# PRDX5 – Peroxiredoxin-5 in Felis catus

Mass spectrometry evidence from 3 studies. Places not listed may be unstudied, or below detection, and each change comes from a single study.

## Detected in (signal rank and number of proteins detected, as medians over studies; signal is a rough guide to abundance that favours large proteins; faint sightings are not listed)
oocytes	rank 93 of 3200 (1 study)
heart	rank 130 of 530 (1 study)
blood serum	rank 850 of 1600 (1 study)